## FGFBP3 Fibroblast growth factor-binding protein 3, Homo sapiens

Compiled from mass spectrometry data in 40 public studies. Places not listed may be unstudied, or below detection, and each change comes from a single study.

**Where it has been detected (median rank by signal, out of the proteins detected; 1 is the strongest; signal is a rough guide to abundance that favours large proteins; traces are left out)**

frontal lobe — rank 580 of 3000 (1 study)
iPSC-derived neurons — rank 1100 of 8100 (3 studies, 1100 to 5600)
iPSC-derived cardiac cells — rank 1900 of 6800 (1 study)
neural stem cell spheroids — rank 1200 of 2600 (1 study)
diffuse intrinsic pontine glioma cells — rank 820 of 1200 (1 study)
brainstem organoids — rank 1400 of 3000 (1 study)
iPSC-derived neural cells — rank 3000 of 8300 (1 study)
cerebral organoids — rank 2800 of 6800 (4 studies, 270 to 4300)
cortical organoids — rank 2500 of 5500 (2 studies, 2000 to 3100)
telencephalic organoids — rank 2800 of 5900 (1 study)
midbrain organoids — rank 3300 of 6300 (1 study)
H9 embryonic stem cells — rank 2900 of 4600 (1 study)
embryonic stem cells — rank 4100 of 9000 (3 studies, 1900 to 4800)
pluripotent stem cell-derived neurons — rank 2800 of 4100 (1 study)
iPSC-derived neuronal cells — rank 4200 of 7600 (1 study)
induced pluripotent stem cells — rank 4500 of 8000 (5 studies, 500 to 5400)
iPSC-derived astrocytes (Homo sapiens with JC polyomavirus) — rank 4500 of 7600 (1 study)
iPSC-derived cardiomyocytes — rank 6000 of 11000 (1 study)
iPSC-derived dopaminergic neurons — rank 5900 of 8800 (1 study)

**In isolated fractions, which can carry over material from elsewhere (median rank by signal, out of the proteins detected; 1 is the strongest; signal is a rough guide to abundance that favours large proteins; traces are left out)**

cerebral organoids, extracellular vesicles — rank 190 of 1300 (1 study)
iPSC-derived motor neurons, synaptosomes — rank 520 of 3300 (1 study)
LoVo cells, extracellular vesicles — rank 440 of 2000 (1 study)
SW480 cells, culture medium — rank 500 of 2200 (1 study)
iPSC-derived astrocytes, extracellular vesicles (Homo sapiens with JC polyomavirus) — rank 660 of 3600 (1 study)
Man-13 embryonic stem cells, culture medium — rank 550 of 2300 (1 study)
iPSC-derived astrocytes, extracellular vesicles — rank 1100 of 3600 (1 study)

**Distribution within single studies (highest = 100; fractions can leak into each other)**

fractions of neural stem cells: nucleus 100, whole 40, cytosol 37

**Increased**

human cerebral organoids derived from stem cells; day 43 vs day 0 of differentiation: 3.1x (n=4)
human cerebral organoids derived from stem cells; day 70 vs day 0 of differentiation: 2.4x (n=4)
human cerebral organoids derived from stem cells; day 120 vs day 0 of differentiation: 2x (n=4)
10-week cortical organoids differentiated from human induced pluripotent stem cells vs human induced pluripotent stem cells (UCLiOO017-A-1 line); cortical organoids (IDMA medium) vs undifferentiated iPSCs: 2.9x (n=3)
human neural stem cells differentiated in culture for 14 days vs human neural stem cells in culture; 14 days of differentiation (PBS) vs undifferentiated: 3.9x (n=3)
human iPSC-derived cells carrying doxycycline-inducible NGN2, cultured feeder-free; day 14 of neuronal induction vs undifferentiated iPSCs: 7x (n=3)
human induced pluripotent stem cells 201B7 vs human dermal fibroblasts HDF1388 in culture; iPSC 201B7 vs parental dermal fibroblasts: quantified only in iPSC (n=3)
3D neural stem cell spheroids derived from human SBAD2 iPSCs by neural induction vs human SBAD2 induced pluripotent stem cells; day 21 neural stem cells vs day 0 iPSCs: quantified only in D21 control (n=5)
neurons differentiated from human pluripotent stem cells; fragile X syndrome vs control: 2.3x (n=4)
intact dorsal forebrain-enriched telencephalic organoids grown from human H9 embryonic stem cells; day 60 vs day 40: 1.5x (n=3)

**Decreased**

embryoid bodies differentiated from human H9 embryonic stem cells vs human H9 embryonic stem cells; embryoid body differentiation vs undifferentiated stem cells: 2.9x (n=3)
embryoid bodies differentiated from human HS980 embryonic stem cells vs human HS980 embryonic stem cells; embryoid body differentiation vs undifferentiated stem cells: 4x (n=3)
induced hepatocytes differentiated from human iPSCs in culture vs human induced pluripotent stem cells; induced hepatocytes vs iPSCs, both control: quantified only in iPSC control (n=5)
H9 human embryonic stem cells differentiating into induced neurons by NGN2 induction; day 1 vs day 0 of neuronal differentiation: 13x (n=2)
H9 human embryonic stem cells differentiating into induced neurons by NGN2 induction; day 2 vs day 0 of neuronal differentiation: 52x (n=2)
H9 human embryonic stem cells differentiating into induced neurons by NGN2 induction; day 4 vs day 0 of neuronal differentiation: 22x (n=2)
H9 human embryonic stem cells differentiating into induced neurons by NGN2 induction; day 6 vs day 0 of neuronal differentiation: 7.1x (n=2); this study has 3 more such comparisons
human KOLF2.1J iPSCs differentiated into neurons in culture; day 3 of neuronal differentiation vs undifferentiated iPSCs: 2.3x (n=5)
human KOLF2.1J iPSCs differentiated into neurons in culture; day 7 of neuronal differentiation vs undifferentiated iPSCs: 5.9x (n=5)
human KOLF2.1J iPSCs differentiated into neurons in culture; day 10 of neuronal differentiation vs undifferentiated iPSCs: 7.4x (n=5)
human KOLF2.1J iPSCs differentiated into neurons in culture; day 14 of neuronal differentiation vs undifferentiated iPSCs: 5.2x (n=5)
human KOLF2.1J iPSCs differentiated into neurons in culture; day 21 of neuronal differentiation vs undifferentiated iPSCs: 2.2x (n=5)
human iPSC-derived (KOLF2.1J) neurons differentiated for 21 days; HSV-1 (MOI 1, 5 days) vs mock infection: 2.7x (n=3)
human Ff-I01 iPSCs differentiated into hepatocyte-like cells in 2D culture; day 9 of differentiation vs day 0 iPSCs: 5x (n=3)
human Ff-I01 iPSCs differentiated into hepatocyte-like cells in 2D culture; day 11 of differentiation vs day 0 iPSCs: 3.4x (n=3)
human Ff-I01 iPSCs differentiated into hepatocyte-like cells in 2D culture; day 13 of differentiation vs day 0 iPSCs: 4.1x (n=3)
human Ff-I01 iPSCs differentiated into hepatocyte-like cells in 2D culture; day 17 of differentiation vs day 0 iPSCs: 5.6x (n=2)
human Ff-I01 iPSCs differentiated into hepatocyte-like cells in 2D culture; day 21 of differentiation vs day 0 iPSCs: 8.2x (n=3)

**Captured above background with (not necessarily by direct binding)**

anti-GFP pull-downs from human iPSC-derived neurons; wild-type FUS-eGFP pull-down vs untargeted control pull-down: 3.2x (n=3)

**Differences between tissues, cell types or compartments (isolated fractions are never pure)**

Homo sapiens; foreskin fibroblasts vs H9 embryonic stem cells: 8.8x lower (n=3)
human neural stem cells; nucleus vs whole cell input: 2.5x higher (n=4)
human neural stem cells; nucleus vs cytosol: 2.7x higher (n=4)